**dnj-1 – DnaJ homolog subfamily B member 1, Caenorhabditis elegans**

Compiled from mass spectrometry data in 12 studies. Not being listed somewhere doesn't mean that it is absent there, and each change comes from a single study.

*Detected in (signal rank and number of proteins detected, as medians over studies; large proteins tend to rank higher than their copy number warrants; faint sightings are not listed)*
- whole animal  rank 2400 of 5000 (3 studies, 2000 to 4000)
- whole body  rank 2600 of 5200 (4 studies, 2300 to 3300)
- whole organism  rank 2400 of 4500 (3 studies, 2200 to 2500)
- L4 larva  rank 2900 of 6000 (1 study)
- young adult  rank 3200 of 5200 (2 studies, 3200 to 3300)

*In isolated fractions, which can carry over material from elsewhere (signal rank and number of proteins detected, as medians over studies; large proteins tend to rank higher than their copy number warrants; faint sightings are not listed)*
- L4 larva, mitochondria  rank 1200 of 5900 (1 study)

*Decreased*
- day 5 vs day 1 of adulthood, wild type [whole adult C. elegans worms]: 2-fold (n=4)